# mreB (Cell shape-determining protein MreB) in Pseudomonas aeruginosa [Q9HVU0]

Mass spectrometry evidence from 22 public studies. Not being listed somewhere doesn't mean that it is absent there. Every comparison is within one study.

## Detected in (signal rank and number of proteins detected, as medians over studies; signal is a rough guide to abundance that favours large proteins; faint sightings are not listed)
cultured cells (Pseudomonas aeruginosa with Pseudomonas phage WCHPA-P1) | rank 110 of 3400 (1 study)
cultured cells (Pseudomonas aeruginosa with Pseudomonas phage phiKZ) | rank 210 of 3000 (2 studies, 170 to 260)
cultured cells | rank 260 of 2700 (16 studies, middle half 200 to 360)
intracellular in epithelial cells (Pseudomonas aeruginosa with Homo sapiens) | rank 340 of 4200 (1 study)

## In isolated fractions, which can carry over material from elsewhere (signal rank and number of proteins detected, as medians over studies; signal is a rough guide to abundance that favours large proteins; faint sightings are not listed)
cultured cells, polyphosphate granule-enriched pellet | rank 15 of 720 (1 study)
cultured cells, cell surface | rank 93 of 930 (1 study)
cultured cells, soluble fraction | rank 160 of 2200 (1 study)
cultured cells, extracellular vesicles | rank 190 of 1500 (2 studies, 85 to 300)

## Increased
Pseudomonas aeruginosa cultured in LB medium to early stationary phase; oxaborole-resistant mutant 5 vs wild type: 1.7× (n=4)
Pseudomonas aeruginosa cultured in LB medium to early stationary phase; oxaborole-resistant mutant 7 vs wild type: 1.6× (n=4)
Pseudomonas aeruginosa cultured in LB medium to early stationary phase; oxaborole-resistant mutant 10 vs wild type: 1.7× (n=4)
Pseudomonas aeruginosa cultured in LB medium to early stationary phase; oxaborole-resistant mutant 11 vs wild type: 2.1× (n=4)
Pseudomonas aeruginosa UCBPP-PA14 cells in MOPS minimal medium; nutrient-replete growth vs 48 h nitrogen starvation: 1.9× (n=4)